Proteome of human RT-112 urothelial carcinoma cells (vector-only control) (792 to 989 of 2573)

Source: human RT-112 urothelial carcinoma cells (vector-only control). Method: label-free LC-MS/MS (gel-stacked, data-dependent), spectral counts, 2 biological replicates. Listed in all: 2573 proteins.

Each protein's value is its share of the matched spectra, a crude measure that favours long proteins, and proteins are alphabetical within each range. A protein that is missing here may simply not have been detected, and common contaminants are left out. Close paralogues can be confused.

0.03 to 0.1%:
gene_name	name
ABCD3	ATP-binding cassette sub-family D member 3
ACTA1	Actin, alpha skeletal muscle
ACTR1A	Alpha-centractin
ADD1	Alpha-adducin
AGL	Glycogen debranching enzyme
AHCYL1	S-adenosylhomocysteine hydrolase-like protein 1
AIP	AH receptor-interacting protein
ALDH1B1	Aldehyde dehydrogenase X, mitochondrial
ALPP	Alkaline phosphatase, placental type
APMAP	Adipocyte plasma membrane-associated protein
ARPC1A	Actin-related protein 2/3 complex subunit 1A
ATP5F1C	ATP synthase F(1) complex subunit gamma, mitochondrial
ATP5PD	ATP synthase peripheral stalk subunit d, mitochondrial
ATXN10	Ataxin-10
B4GALT1	Beta-1,4-galactosyltransferase 1
BCLAF1	Bcl-2-associated transcription factor 1
BZW2	eIF5-mimic protein 1
CAMK2G	Calcium/calmodulin-dependent protein kinase type II subunit gamma
CAPZA1	F-actin-capping protein subunit alpha-1
CBX3	Chromobox protein homolog 3
CCAR1	Cell division cycle and apoptosis regulator protein 1
CCDC6	Coiled-coil domain-containing protein 6
CDC5L	Cell division cycle 5-like protein
CLINT1	Clathrin interactor 1
CNBP	CCHC-type zinc finger nucleic acid binding protein
CNP	2',3'-cyclic-nucleotide 3'-phosphodiesterase
CORO1B	Coronin-1B
COX4I1	Cytochrome c oxidase subunit 4 isoform 1, mitochondrial
CPD	Carboxypeptidase D
CPOX	Oxygen-dependent coproporphyrinogen-III oxidase, mitochondrial
CPT2	Carnitine O-palmitoyltransferase 2, mitochondrial
CSNK2A1	Casein kinase II subunit alpha
CUL4B	Cullin-4B
CXADR	Coxsackievirus and adenovirus receptor
CYCS	Cytochrome c
DARS2	Aspartate--tRNA ligase, mitochondrial
DNAJA1	DnaJ homolog subfamily A member 1
ECH1	Delta(3,5)-Delta(2,4)-dienoyl-CoA isomerase, mitochondrial
EEF1E1	Eukaryotic translation elongation factor 1 epsilon-1
EHD1	EH domain-containing protein 1
EIF3G	Eukaryotic translation initiation factor 3 subunit G
EPCAM	Epithelial cell adhesion molecule
EPS15	Epidermal growth factor receptor substrate 15
EXOC4	Exocyst complex component 4
GEMIN4	Gem-associated protein 4
GOLGA4	Golgin subfamily A member 4
GPC1	Glypican-1
GTF3C4	General transcription factor 3C polypeptide 4
GYS1	Glycogen [starch] synthase, muscle
HARS1	Histidine--tRNA ligase, cytoplasmic
HNRNPA0	Heterogeneous nuclear ribonucleoprotein A0
IDE	Insulin-degrading enzyme
KPNA2	Importin subunit alpha-1
KPNA3	Importin subunit alpha-4
LBR	Delta(14)-sterol reductase LBR
LNPEP	Leucyl-cystinyl aminopeptidase
LPCAT2	Lysophosphatidylcholine acyltransferase 2
LRRC1	Leucine-rich repeat-containing protein 1
MAT2A	S-adenosylmethionine synthase isoform type-2
MBOAT7	Membrane-bound acylglycerophosphatidylinositol O-acyltransferase MBOAT7
MOGS	Mannosyl-oligosaccharide glucosidase
MRPL15	Large ribosomal subunit protein uL15m
MRPL21	Large ribosomal subunit protein bL21m
MSH2	DNA mismatch repair protein Msh2
MSH6	DNA mismatch repair protein Msh6
MTA2	Metastasis-associated protein MTA2
MTHFD1L	Monofunctional C1-tetrahydrofolate synthase, mitochondrial
NACA	Nascent polypeptide-associated complex subunit alpha, muscle-specific form
NAXE	NAD(P)H-hydrate epimerase
NCAPH	Condensin complex subunit 2
NCKAP1	Nck-associated protein 1
NDUFS2	NADH dehydrogenase [ubiquinone] iron-sulfur protein 2, mitochondrial
NQO1	NAD(P)H dehydrogenase [quinone] 1
PACSIN3	Protein kinase C and casein kinase substrate in neurons protein 3
PAK2	Serine/threonine-protein kinase PAK 2
PCBP2	Poly(rC)-binding protein 2
PDXDC1	Pyridoxal-dependent decarboxylase domain-containing protein 1
PFKM	ATP-dependent 6-phosphofructokinase, muscle type
PGRMC1	Membrane-associated progesterone receptor component 1
PKN2	Serine/threonine-protein kinase N2
PLS1	Plastin-1
PMPCB	Mitochondrial-processing peptidase subunit beta
POLR1A	DNA-directed RNA polymerase I subunit RPA1
POLR2A	DNA-directed RNA polymerase II subunit RPB1
PPIF	Peptidyl-prolyl cis-trans isomerase F, mitochondrial
PRPSAP2	Phosphoribosyl pyrophosphate synthase-associated protein 2
PSMA1	Proteasome subunit alpha type-1
PSMA3	Proteasome subunit alpha type-3
PSMA5	Proteasome subunit alpha type-5
PSMB3	Proteasome subunit beta type-3
PSMD4	26S proteasome non-ATPase regulatory subunit 4
PSMD5	26S proteasome non-ATPase regulatory subunit 5
PSMD8	26S proteasome non-ATPase regulatory subunit 8
PSME3	Proteasome activator complex subunit 3
PTCD3	Small ribosomal subunit protein mS39
PTGES2	Prostaglandin E synthase 2
PTGES3	Prostaglandin E synthase 3
PTK2	Focal adhesion kinase 1
PUS1	Pseudouridylate synthase 1 homolog
RAD21	Double-strand-break repair protein rad21 homolog
RBM47	RNA-binding protein 47
RFC3	Replication factor C subunit 3
RHOA	Transforming protein RhoA
RPL18A	Large ribosomal subunit protein eL20
RPRD1B	Regulation of nuclear pre-mRNA domain-containing protein 1B
RPS13	Small ribosomal subunit protein uS15
RPS17	Small ribosomal subunit protein eS17
RPS8	Small ribosomal subunit protein eS8
S100P	Protein S100-P
SART1	U4/U6.U5 tri-snRNP-associated protein 1
SCAMP3	Secretory carrier-associated membrane protein 3
SCCPDH	Saccharopine dehydrogenase-like oxidoreductase
SEC63	Translocation protein SEC63 homolog
SEPTIN2	Septin-2
SERBP1	SERPINE1 mRNA-binding protein 1
SFN	14-3-3 protein sigma
SLC25A3	Solute carrier family 25 member 3
SLC44A2	Choline transporter-like protein 2
SMU1	WD40 repeat-containing protein SMU1
SNRPD1	Small nuclear ribonucleoprotein Sm D1
SNX2	Sorting nexin-2
SPINT1	Kunitz-type protease inhibitor 1
ST13P4	Putative protein FAM10A4
TECR	Very-long-chain enoyl-CoA reductase
TM9SF2	Transmembrane 9 superfamily member 2
TMOD3	Tropomodulin-3
TMX1	Thioredoxin-related transmembrane protein 1
TNKS1BP1	182 kDa tankyrase-1-binding protein
TPM3	Tropomyosin alpha-3 chain
TST	Thiosulfate sulfurtransferase
TUBG1	Tubulin gamma-1 chain
U2AF1	Splicing factor U2AF 35 kDa subunit
U2AF2	Splicing factor U2AF 65 kDa subunit
UCHL5	Ubiquitin carboxyl-terminal hydrolase isozyme L5
UHRF1	E3 ubiquitin-protein ligase UHRF1
UMPS	Uridine 5'-monophosphate synthase
USP14	Ubiquitin carboxyl-terminal hydrolase 14
VAPA	Vesicle-associated membrane protein-associated protein A
VAPB	Vesicle-associated membrane protein-associated protein B/C
VPS13C	Intermembrane lipid transfer protein VPS13C
VPS4B	Vacuolar protein sorting-associated protein 4B
YARS1	Tyrosine--tRNA ligase, cytoplasmic
YWHAG	14-3-3 protein gamma
ZMPSTE24	CAAX prenyl protease 1 homolog

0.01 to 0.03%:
gene	name
AAK1	AP2-associated protein kinase 1
ABHD10	Palmitoyl-protein thioesterase ABHD10, mitochondrial
ACIN1	Apoptotic chromatin condensation inducer in the nucleus
ANXA10	Annexin A10
ATP2B1	Plasma membrane calcium-transporting ATPase 1
ATP5MF	ATP synthase F(0) complex subunit f, mitochondrial
BPNT1	3'(2'),5'-bisphosphate nucleotidase 1
C1QBP	Complement component 1 Q subcomponent-binding protein, mitochondrial
CALM1	Calmodulin-1
CCDC47	PAT complex subunit CCDC47
COPG2	Coatomer subunit gamma-2
CP	Ceruloplasmin
CSNK2A2	Casein kinase II subunit alpha'
DAZAP1	DAZ-associated protein 1
DLG1	Disks large homolog 1
DNAAF5	Dynein axonemal assembly factor 5
DNAJA3	DnaJ homolog subfamily A member 3, mitochondrial
DSTN	Destrin
DYNC1LI1	Cytoplasmic dynein 1 light intermediate chain 1
EDC4	Enhancer of mRNA-decapping protein 4
ELP2	Elongator complex protein 2
ERAP2	Endoplasmic reticulum aminopeptidase 2
ESYT2	Extended synaptotagmin-2
GNPDA1	Glucosamine-6-phosphate deaminase 1
GRPEL1	GrpE protein homolog 1, mitochondrial
HDAC1	Histone deacetylase 1
HNRNPDL	Heterogeneous nuclear ribonucleoprotein D-like
MBNL1	Muscleblind-like protein 1
MRPL37	Large ribosomal subunit protein mL37
NCLN	BOS complex subunit NCLN
NDUFA10	NADH dehydrogenase [ubiquinone] 1 alpha subcomplex subunit 10, mitochondrial
NUP54	Nucleoporin p54
PIGS	GPI-anchor transamidase component PIGS
PLXNA1	Plexin-A1
PPP1R13L	RelA-associated inhibitor
PRPF40A	Pre-mRNA-processing factor 40 homolog A
PSPC1	Paraspeckle component 1
RCN1	Reticulocalbin-1
RIF1	Telomere-associated protein RIF1
RPL23A	Large ribosomal subunit protein uL23
RPS16	Small ribosomal subunit protein uS9
SERPINB6	Serpin B6
SLC25A6	ADP/ATP translocase 3
SNRPA	U1 small nuclear ribonucleoprotein A
SPATS2L	SPATS2-like protein
SRP54	Signal recognition particle subunit SRP54
SUPT6H	Transcription elongation factor SPT6
TOR1AIP1	Torsin-1A-interacting protein 1
TPM4	Tropomyosin alpha-4 chain
TRIP13	Pachytene checkpoint protein 2 homolog
TUBA4A	Tubulin alpha-4A chain
TWF2	Twinfilin-2
WDR75	WD repeat-containing protein 75
WDR77	Methylosome protein WDR77